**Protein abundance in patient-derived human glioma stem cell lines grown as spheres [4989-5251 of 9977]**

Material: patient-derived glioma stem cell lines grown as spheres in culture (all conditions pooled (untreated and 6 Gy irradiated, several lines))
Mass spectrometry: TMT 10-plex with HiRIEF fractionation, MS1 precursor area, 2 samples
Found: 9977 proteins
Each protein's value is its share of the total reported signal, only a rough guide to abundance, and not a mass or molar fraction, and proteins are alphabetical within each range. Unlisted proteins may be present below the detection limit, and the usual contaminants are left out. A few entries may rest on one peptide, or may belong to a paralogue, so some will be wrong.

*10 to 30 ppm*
AACS
ABCB10
ABHD16A
ACP6
ACTR8
ACYP2
ADCY9
AGGF1
AK4
AKAP11
AKAP17A
ANKIB1
APP
ARHGAP39
ARHGEF17
ARRDC1
ATG2B
ATP6V0A2
BACH1
BCKDHB
BCL9L
C15orf40
C6orf47
CCDC174
CCDC91
CCND2
CD46
CDC23
CDK18
CDK5RAP1
CEP43
CGNL1
CGREF1
CHADL
CHTF18
CINP
CLK4
CNOT1
COA7
COL20A1
COQ8B
COX16
COX18
COX19
CTH
CYP20A1
DDX31
DENND6A
DEPDC5
DHRS1
DIPK1B
DNASE2
DOCK5
DOK1
DRAP1
DYNC2LI1
EPHA3
ERCC5
ESCO1
EVL
EXOSC1
FARS2
FBN1
FBXO38
FBXW9
FIZ1
FLYWCH2
FRMD6
FYN
GALK2
GALNT4
GCSH
GFAP
GGCX
GGT7
GINS2
GLCCI1
GMEB2
GNAI1
GNG7
GNPAT
GOLGA7
GON7
GPR89A
GRAMD4
GSPT2
GTF2H4
GTF2IRD1
H1-1
HAUS1
HAUS4
HAUS8
HCFC1
HDDC2
HECTD4
HERC1
HLA-B
HMG20B
HS1BP3
HSPG2
INIP
INTS2
INTS7
IREB2
ITPK1
JAK1
JAK3
KAT5
KIFAP3
KLHL4
L2HGDH
LRCH2
LRRC41
MAGEC1
MAML2
MANBAL
MAP2K3
MAP9
MAPK8IP1
MB21D2
MCM3AP
METTL16
MGRN1
MGST2
MIB1
MRPL40
MRPS18A
MT-ND5
MVB12A
MVB12B
NAA16
NAV3
NCAPG2
NDUFC1
NECTIN3
NFATC2IP
NFU1
NME7
NOTCH2
NR2C2
NR2C2AP
NRF1
NT5DC3
NUBP2
OS9
OSBPL1A
PAG1
PARP9
PAXBP1
PDCD6IP
PDK1
PEF1
PEX3
PHYH
PIK3R2
PIMREG
PLCH1
POLE
POLR1G
POLR2F
PPCS
PPM1E
PPP4R3B
PPTC7
PRDM10
PRKCD
PRKD1
PRODH
PTPN9
PXK
QRSL1
RAB29
RAB32
RAB6A
RANBP6
REEP3
RESF1
REXO4
RHOT2
RIOK2
RIT1
RLIG1
RMND1
RNF25
RPS6KC1
RRAGA
RTKN
RWDD4
RXRB
SAP130
SCO2
SEC11C
SECISBP2L
SELENOW
SESTD1
SGCD
SHCBP1
SIAE
SINHCAF
SIRT3
SLC15A2
SLC25A14
SLC33A1
SLC35A4
SLC37A4
SLC38A1
SLC39A14
SLC6A8
SMAD5
SMG8
SMYD5
SNX15
SOS1
SPDL1
SQOR
SREBF2
STARD9
STOM
SURF1
SYF2
SYNCRIP
TAF7
TAF8
TAP2
TCF12
TCF20
TIPIN
TMEM9
TOE1
TRAPPC10
TRAPPC2L
TRAPPC6B
TRIM3
TRIM4
TRIM47
TRPT1
TTC3
TUBA1C
TYMP
UBXN6
USP1
USP32
UST
UXT
VAV3
VEZT
VPS41
WASHC3
WDR41
WEE1
WIPI1
YEATS2
YES1
YRDC
ZC3H12A
ZC3H7B
ZDHHC13
ZHX3
ZNF384
ZNF516
ZNF768
ZNF770
ZNF8